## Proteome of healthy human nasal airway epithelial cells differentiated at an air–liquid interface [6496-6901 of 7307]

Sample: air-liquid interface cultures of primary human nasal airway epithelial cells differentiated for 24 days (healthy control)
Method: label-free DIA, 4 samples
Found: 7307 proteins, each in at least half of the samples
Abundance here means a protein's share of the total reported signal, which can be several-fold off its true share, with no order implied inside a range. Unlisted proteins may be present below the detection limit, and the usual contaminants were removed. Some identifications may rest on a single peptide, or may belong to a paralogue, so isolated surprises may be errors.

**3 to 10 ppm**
ABCA7
ABCC4
ABL2
ABLIM3
ABTB3
ACCS
ACOX2
ACP5
ACTR6
ADAMTS18
ADIPOR1
ADRB2
AFG2B
AJUBA
AKAP10
ALG6
ALKBH3
ALMS1
ANK1
ANKMY1
ANKRD11
ANKRD27
ANKRD6
ANXA8L1
AP4B1
ARAP2
ARHGAP21
ARIH2
ARL13B
ARNT
ASAP2
ATF2
ATP11A
ATP2A3
ATP2C2
ATP6V0A2
ATPAF2
ATRX
B3GLCT
B3GNT7
B4GALT3
BAG4
BANP
BCL3
BIN1
BLOC1S2
BLTP3B
BOD1L1
BRD8
BRMS1
BSDC1
BTN2A1
C19orf47
C1orf21
C9orf78
CACTIN
CADPS2
CALB2
CALCOCO1
CARMIL2
CAV2
CCDC191
CCDC91
CCNH
CCNYL1
CDC42SE2
CDK12
CDK16
CDK2
CDK20
CDK5RAP2
CENPC
CERS5
CES1P1
CFAP61
CFAP69
CGGBP1
CHCHD1
CHCHD5
CHPF2
CLASRP
CNNM2
COMMD7
COMTD1
CPEB4
CPTP
CRACR2A
CRACR2B
CSPG4
CTDSP1
CTU2
CUL9
CUSTOS
CYSTM1
DAGLB
DCAF10
DCLK1
DEGS1
DGKH
DGKQ
DHRS13
DHX35
DHX58
DMRTA2
DMXL1
DNAH1
DNAJC25
DNMBP
DOP1A
DROSHA
DUS3L
DYRK1A
DYSF
EDEM3
EEIG1
EFHB
EIF2AK3
ELP6
EPG5
ERCC4
ERI1
EXOC6
EXOSC3
EXPH5
FA2H
FADS2B
FAM117B
FAM133B
FAM193A
FAM219B
FAM76A
FASTKD2
FBXL15
FBXO38
FER
FEZ2
FGFBP1
FGFR1OP2
FHIP2A
FHL1
FKBPL
FMN1
FMNL2
FMO4
FMO5
FOXO3
FRMD6
FUNDC1
GALP
GBP7
GCNT1
GCSH
GPR137B
GRAMD1C
GRAMD2B
GRB7
GSE1
GXYLT1
HEATR5A
HHLA2
HIP1
HIRA
HLA-DPB1
HLA-DQB1
HLA-H
HPS1
HPS5
HSD11B2
ICA1L
INIP
INPP5A
INSM1
IP6K1
IPMK
IPO8
IQCG
IRAK1BP1
ISG20
ITPR2
IYD
JPH4
KALRN
KANK1
KAT7
KBTBD4
KCMF1
KDM5B
KIFC3
KLF4
KMT2D
LENG8
LMAN2L
LMBRD2
LPCAT1
LRCH3
LRRC34
LRRC8D
LRRIQ1
MADD
MAFK
MAGI1
MALT1
MAP3K20
MAP4K5
MAP7D2
MAPKAP1
MAST3
MCC
MDFIC
MDH1B
MED31
METTL17
MFSD8
MGA
MGME1
MON1B
MORN2
MPHOSPH10
MRM1
MT-ND6
MTG2
MTPAP
MTRR
MX2
MYH13
MYLK3
MYO10
NAA80
NATD1
NDFIP2
NDUFAF6
NEDD4
NEK10
NEK5
NFKBIA
NFX1
NIFK
NOL10
NOMO3/NOMO2
NOTCH2
NRDE2
NSRP1
NSUN6
NT5DC3
OGFOD3
ORAI1
ORC2
ORC5
OSBPL7
P2RX4
PACS2
PAN3
PDE4D
PEAK1
PEX13
PEX26
PGPEP1
PHACTR2
PHF14
PHF3
PHLDA2
PI4K2B
PIERCE2
PIGBOS1
PIGN
PIKFYVE
PIP4K2A
PLEK2
PLEKHA3
PLEKHF1
PLEKHG1
PLLP
PMS2
POC1B
POC5
POLI
POLR2D
POLRMT
POMT1
POMT2
PON3
POP4
PPFIBP1
PPIP5K1
PPP2R5B
PRKAA2
PRNP
PRRG4
PTPMT1
PTPRJ
PXMP4
QPRT
R3HCC1
RAB15
RAB3IP
RALGPS2
RAP2C
RFXANK
RGS14
RGS3
RICTOR
RMDN2
RNF167
RNF181
ROBO1
ROGDI
RPAP2
RPL3L
RPTN
RSPH10B2/RSPH10B
SAMD4B
SC5D
SDCCAG8
SDK2
SEC14L3
SERPING1
SH3TC1
SLC16A7
SLC18B1
SLC1A3
SLC22A23
SLC25A17
SLC30A1
SLC38A1
SLC38A2
SLC38A7
SLC39A9
SLC9A3
SLC9A8
SLITRK6
SLX9
SMCR8
SNX16
SORBS1
SOX15
SOX21
SP1
SPICE1
SPIN1
SREBF2
SRFBP1
STK4
SUPT4H1
SYBU
SYNJ2
TAF2
TANC2
TANGO2
TBC1D13
TBC1D8B
TCEAL4
TCF12
TCTN2
TDP1
TECPR2
TEKT3
TGFB1
THOC7
TIMP1
TLE1
TLK1
TLR5
TMC6
TMCC1
TMEM126B
TMEM132A
TMEM134
TMEM237
TNIP1
TOGARAM2
TPRG1L
TRIP13
TRIT1
TRNAU1AP
TSC22D2
TSEN15
TSGA10
TTC13
TTI1
TUBGCP4
TXLNG
TYW1
USP22
USP33
USP34
UTP11
VMO1
WDR20
WDR41
WDR46
XYLT2
ZCCHC4
ZFP36L2
ZFX
ZMIZ1
ZMYM4
ZMYND12
ZNF143
ZNF318
ZNF474
ZNF516
ZNF593
ZNF616
ZNF629
ZNF770
ZNG1F/ZNG1C/ZNG1E